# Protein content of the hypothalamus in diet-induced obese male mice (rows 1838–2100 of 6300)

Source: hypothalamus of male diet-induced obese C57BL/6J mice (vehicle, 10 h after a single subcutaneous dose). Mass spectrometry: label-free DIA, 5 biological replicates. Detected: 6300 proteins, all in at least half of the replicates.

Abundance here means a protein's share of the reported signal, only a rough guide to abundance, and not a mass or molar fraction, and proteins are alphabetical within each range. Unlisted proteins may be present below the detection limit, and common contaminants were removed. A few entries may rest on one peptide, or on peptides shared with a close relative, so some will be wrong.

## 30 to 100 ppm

- Abhd14b
- Abhd16a
- Abracl
- Acaca
- Acin1
- Acot11
- Acsl3
- Actr3b
- Adcyap1
- Adsl
- Agrn
- Ahsg
- Akr1b10
- Aldh3a2
- Aldh9a1
- Alyref
- Ap3m2
- Apba1
- Apex1
- Arhgef7
- Armc6
- Arsb
- As3mt
- Asap1
- Atat1
- Atg2b
- Bcap31
- Bckdha
- Bcl2l13
- Bpgm
- Bpnt1
- Brsk2
- Btbd17
- C2cd2l
- Camk2n2
- Ccdc177
- Cd38
- Cdc37
- Cmc1
- Cnn3
- Cntfr
- Cope
- Cpsf6
- Csde1
- Csnk2a1
- Ctps1
- Ctsa
- Cul5
- Cyp2d22
- Cyp2s1
- Cyria
- Ddx6
- Dgkb
- Dip2a
- Dip2b
- Dip2c
- Dnaja3
- Dnajb6
- Dnajc11
- Dst
- Dync1i2
- Dzank1
- Echdc1
- Eea1
- Eif2s3x
- Eif4g1
- Eif4g2
- Eipr1
- Elp1
- Elp2
- Eprs1
- Erp44
- Exoc2
- Ezr
- Fah
- Fam169a
- Fgf12
- Flna
- Folh1
- Gamt
- Gapvd1
- Gar1
- Gc
- Gclm
- Ggt7
- Gmfb
- Gnai1
- Gnl1
- Gorasp2
- Gpr37
- Gria2
- Gtf2a1
- H1-5
- Hint2
- Hip1r
- Hmgb2
- Hnrnpll
- Hp
- Hsd17b11
- Huwe1
- Idi1
- Ift22
- Iglon5
- Igsf21
- Inpp5a
- Ipo7
- Iqsec3
- Ist1
- Kcna6
- Kif5a
- Klc1
- Kpna3
- Kpna4
- Kpna6
- L2hgdh
- Lamc1
- Lars1
- Lnpk
- Lpgat1
- Lrba
- Lsm3
- Lyplal1
- M6pr
- Maip1
- Map2k2
- Map7d1
- Mapk9
- Mcee
- Micu3
- Mlf2
- Mpp1
- Msn
- Mtcl1
- Mthfd1
- Myl7
- Naga
- Nampt
- Ndufa6
- Ndufaf4
- Nherf2
- Nipsnap3b
- Nmral1
- Nomo1
- Nt5dc3
- Nucb1
- Nudcd3
- Nudt9
- Opalin
- Opcml
- Pak2
- Pakap
- Pcdh1
- Pdcd10
- Pgs1
- Pianp
- Pitpnb
- Plaa
- Plcb4
- Plin3
- Pmpca
- Pon2
- Ppm1b
- Ppp1r21
- Ppp1r9a
- Prkce
- Prmt1
- Prrc2c
- Psma2
- Psmb4
- Psmd12
- Psmd8
- Ptk2b
- Ptma
- Ptpn9
- Puf60
- Pycr3
- Rab23
- Rab33b
- Rab3b
- Rab4a
- Rala
- Ralb
- Ralyl
- Rap1gap
- Rap1gap2
- Rapgef2
- Rapgef4
- Rbbp4
- Rbbp9
- Rbm12
- Rbm14
- Rbm3
- Relch
- Rer1
- Rnmt
- Rpl19
- Rragc
- Rtn4ip1
- Ruvbl1
- S100a10
- Safb
- Sar1b
- Sarnp
- Serinc3
- Sf3b3
- Sfpq
- Sft2d2
- Sh3glb1
- Sirt5
- Slc12a9
- Slc17a7
- Slc27a4
- Slc2a13
- Slc4a10
- Slc7a5
- Smarcc2
- Sms
- Snph
- Snrnp200
- Sorbs2
- Sptbn4
- Srp54
- Stat5b
- Stim1
- Strn4
- Stum
- Tagln
- Tars1
- Tbc1d10b
- Tfam
- Thumpd1
- Timm50
- Timm8b
- Tjp1
- Tmed4
- Tmem126a
- Tmem30a
- Tmem43
- Tnpo3
- Tomm20
- Tomm34
- Tph2
- Twf1
- Txn2
- Uap1l1
- Uba5
- Ube2z
- Ubfd1
- Ubl4a
- Uchl5
- Upf1
- Vamp2
- Vamp4
- Vps13c
- Vps33a
- Vps45
- Vps51
- Vta1
- Vwa5a
- Vwa5b1
- Wasl
- Wnk1
- Xpo4